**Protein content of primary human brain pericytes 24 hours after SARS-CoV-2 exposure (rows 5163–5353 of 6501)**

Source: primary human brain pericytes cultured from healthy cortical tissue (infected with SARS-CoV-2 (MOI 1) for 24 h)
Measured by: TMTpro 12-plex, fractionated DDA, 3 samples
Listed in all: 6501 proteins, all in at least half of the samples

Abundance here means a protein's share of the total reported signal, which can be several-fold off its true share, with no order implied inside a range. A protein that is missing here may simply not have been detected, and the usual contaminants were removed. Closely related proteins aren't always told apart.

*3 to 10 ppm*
Symbol	Description
AGO3	Protein argonaute-3
ALS2	Alsin
ANAPC1	Anaphase-promoting complex subunit 1
APOBEC3B	DNA dC->dU-editing enzyme APOBEC-3B
APTX	Aprataxin
ARAF	Serine/threonine-protein kinase A-Raf
ARHGAP21	Rho GTPase-activating protein 21
ARK2N	Protein ARK2N
ARL2BP	ADP-ribosylation factor-like protein 2-binding protein
ARMC9	LisH domain-containing protein ARMC9
ASAP3	Arf-GAP with SH3 domain, ANK repeat and PH domain-containing protein 3
ASDURF	ASNSD1 upstream open reading frame protein
ATL1	Atlastin-1
ATXN3	Ataxin-3
AVL9	Late secretory pathway protein AVL9 homolog
BACC1	BPTF-associated chromatin complex component 1
C2orf69	Mitochondrial protein C2orf69
CCDC150	Coiled-coil domain-containing protein 150
CDC42EP2	Cdc42 effector protein 2
CDC42EP3	Cdc42 effector protein 3
CDCA8	Borealin
CDCP1	CUB domain-containing protein 1
CFAP20	Cilia- and flagella-associated protein 20
CHAC2	Glutathione-specific gamma-glutamylcyclotransferase 2
CHD8	Chromodomain-helicase-DNA-binding protein 8
CHKB	Choline/ethanolamine kinase
CIAO3	Cytosolic iron-sulfur assembly component 3
CIC	Protein capicua homolog
CMYA5	Cardiomyopathy-associated protein 5
CNST	Consortin
COL1A2	Collagen alpha-2(I) chain
COL4A6	Collagen alpha-6(IV) chain
COMMD6	COMM domain-containing protein 6
COQ6	Ubiquinone biosynthesis monooxygenase COQ6, mitochondrial
CPNE8	Copine-8
CRISPLD2	Cysteine-rich secretory protein LCCL domain-containing 2
CRYL1	Lambda-crystallin homolog
CYB561A3	Lysosomal membrane ascorbate-dependent ferrireductase CYB561A3
DCAF1	DDB1- and CUL4-associated factor 1
DCAF5	DDB1- and CUL4-associated factor 5
DCBLD1	Discoidin, CUB and LCCL domain-containing protein 1
DICER1	Endoribonuclease Dicer
DOK1	Docking protein 1
DVL1	Segment polarity protein dishevelled homolog DVL-1
DVL2	Segment polarity protein dishevelled homolog DVL-2
DYM	Dymeclin
EPB41L5	Band 4.1-like protein 5
EPHB4	Ephrin type-B receptor 4
ERCC3	General transcription and DNA repair factor IIH helicase/translocase subunit XPB
ESS2	Splicing factor ESS-2 homolog
EVC	EvC complex member EVC
FBLN1	Fibulin-1
FBXW11	F-box/WD repeat-containing protein 11
FCHO2	F-BAR domain only protein 2
FDX2	Ferredoxin-2, mitochondrial
FMNL2	Formin-like protein 2
FOXRED1	FAD-dependent oxidoreductase domain-containing protein 1
FSIP2	Fibrous sheath-interacting protein 2
FYN	Tyrosine-protein kinase Fyn
GABPB1	GA-binding protein subunit beta-1
GIGYF1	GRB10-interacting GYF protein 1
GLMN	Glomulin
GXYLT1	Glucoside xylosyltransferase 1
HCN3	Potassium/sodium hyperpolarization-activated cyclic nucleotide-gated channel 3
HDAC5	Histone deacetylase 5
HDAC7	Histone deacetylase 7
HELZ	Probable helicase with zinc finger domain
HERC2	E3 ubiquitin-protein ligase HERC2
HSPA1L	Heat shock 70 kDa protein 1-like
IFITM1	Interferon-induced transmembrane protein 1
IFITM3	Interferon-induced transmembrane protein 3
IL1R1	Interleukin-1 receptor type 1
ING2	Inhibitor of growth protein 2
INO80C	INO80 complex subunit C
INTS14	Integrator complex subunit 14
IRAK4	Interleukin-1 receptor-associated kinase 4
ITFG2	KICSTOR complex protein ITFG2
KCT2	Keratinocyte-associated transmembrane protein 2
KIF2C	Kinesin-like protein KIF2C
KIN	DNA/RNA-binding protein KIN17
KNSTRN	Small kinetochore-associated protein
KNTC1	Kinetochore-associated protein 1
LAGE3	EKC/KEOPS complex subunit LAGE3
LMCD1	LIM and cysteine-rich domains protein 1
LRRC57	Leucine-rich repeat-containing protein 57
LRWD1	Leucine-rich repeat and WD repeat-containing protein 1
LTBP3	Latent-transforming growth factor beta-binding protein 3
LYST	Lysosomal-trafficking regulator
MACROD1	ADP-ribose glycohydrolase MACROD1
MBIP	MAP3K12-binding inhibitory protein 1
MFSD5	Molybdate-anion transporter
MOB3A	MOB kinase activator 3A
MT-ND4	NADH-ubiquinone oxidoreductase chain 4
MT1F	Metallothionein-1F
MTERF3	Transcription termination factor 3, mitochondrial
MYO18B	Unconventional myosin-XVIIIb
NAALADL2	Inactive N-acetylated-alpha-linked acidic dipeptidase-like protein 2
NANP	N-acylneuraminate-9-phosphatase
NCK2	Cytoplasmic protein NCK2
NF2	Merlin
NFXL1	NF-X1-type zinc finger protein NFXL1
NKAP	NF-kappa-B-activating protein
NUDT12	NAD-capped RNA hydrolase NUDT12
NUDT3	Diphosphoinositol polyphosphate phosphohydrolase 1
NUDT4B	Diphosphoinositol polyphosphate phosphohydrolase NUDT4B
NUDT6	Nucleoside diphosphate-linked moiety X motif 6
ORC4	Origin recognition complex subunit 4
OSBPL11	Oxysterol-binding protein-related protein 11
OTUD7B	OTU domain-containing protein 7B
P3H2	Prolyl 3-hydroxylase 2
P4HTM	Transmembrane prolyl 4-hydroxylase
PANK2	Pantothenate kinase 2, mitochondrial
PDXP	Chronophin
PEX12	Peroxisome assembly protein 12
PIGG	GPI ethanolamine phosphate transferase 2, catalytic subunit
PIK3CA	Phosphatidylinositol 4,5-bisphosphate 3-kinase catalytic subunit alpha isoform
PINX1	PIN2/TERF1-interacting telomerase inhibitor 1
PIP4P1	Type 1 phosphatidylinositol 4,5-bisphosphate 4-phosphatase
PIP5K1C	Phosphatidylinositol 4-phosphate 5-kinase type-1 gamma
PMF1	Polyamine-modulated factor 1
POLD2	DNA polymerase delta subunit 2
POLR3D	DNA-directed RNA polymerase III subunit RPC4
PPP1R14B	Protein phosphatase 1 regulatory subunit 14B
PPP3CB	Serine/threonine-protein phosphatase 2B catalytic subunit beta isoform
PPP3R1	Calcineurin subunit B type 1
PRIM1	DNA primase small subunit
PSMG3	Proteasome assembly chaperone 3
PTER	N-acetyltaurine hydrolase
PTPN6	Tyrosine-protein phosphatase non-receptor type 6
PXMP2	Peroxisomal membrane protein 2
R3HDM4	R3H domain-containing protein 4
RAB6B	Ras-related protein Rab-6B
RABGAP1L	Rab GTPase-activating protein 1-like
RAPGEF1	Rap guanine nucleotide exchange factor 1
RBMXL1	RNA binding motif protein, X-linked-like-1
RMND5A	E3 ubiquitin-protein transferase RMND5A
RNF149	E3 ubiquitin-protein ligase RNF149
RNF2	E3 ubiquitin-protein ligase RING2
S100A3	Protein S100-A3
SAP30L	Histone deacetylase complex subunit SAP30L
SBNO1	Protein strawberry notch homolog 1
SELENOH	Selenoprotein H
SENP8	Sentrin-specific protease 8
SGF29	SAGA-associated factor 29
SHROOM1	Protein Shroom1
SLC35A2	UDP-galactose translocator
SLC4A2	Anion exchange protein 2
SMC5	Structural maintenance of chromosomes protein 5
SMG1	Serine/threonine-protein kinase SMG1
SNX33	Sorting nexin-33
SPC24	Kinetochore protein Spc24
STARD5	StAR-related lipid transfer protein 5
STON1	Stonin-1
STXBP4	Syntaxin-binding protein 4
SYNJ2	Synaptojanin-2
TAF9	Transcription initiation factor TFIID subunit 9
TANGO2	Transport and Golgi organization protein 2 homolog
TATDN3	Deoxyribonuclease TATDN3
TBC1D24	TBC1 domain family member 24
TCN2	Transcobalamin-2
TCP11L1	T-complex protein 11-like protein 1
THEM4	Acyl-coenzyme A thioesterase THEM4
TLE1	Transducin-like enhancer protein 1
TLE5	TLE family member 5
TMCC1	Transmembrane and coiled-coil domains protein 1
TMED3	Transmembrane emp24 domain-containing protein 3
TMEM41A	Transmembrane protein 41A
TP53BP2	Apoptosis-stimulating of p53 protein 2
TPST1	Protein-tyrosine sulfotransferase 1
TRAF3IP1	TRAF3-interacting protein 1
TRUB2	Pseudouridylate synthase TRUB2, mitochondrial
TXNL4A	Thioredoxin-like protein 4A
UBE2F	NEDD8-conjugating enzyme UBE2F
UBE2J2	Ubiquitin-conjugating enzyme E2 J2
UBL3	Ubiquitin-like protein 3
UBP1	Upstream-binding protein 1
UNC13B	Protein unc-13 homolog B
UNC93B1	Protein unc-93 homolog B1
USF2	Upstream stimulatory factor 2
USP13	Ubiquitin carboxyl-terminal hydrolase 13
VPS26C	Vacuolar protein sorting-associated protein 26C
VPS72	Vacuolar protein sorting-associated protein 72 homolog
VSIG10L	V-set and immunoglobulin domain-containing protein 10-like
WDR59	GATOR2 complex protein WDR59
YIF1A	Protein YIF1A
ZFP36L1	mRNA decay activator protein ZFP36L1
ZNF415	Zinc finger protein 415
ZNF428	Zinc finger protein 428
ZNF592	Zinc finger protein 592
ZNF618	Zinc finger protein 618
ZNF706	Zinc finger protein 706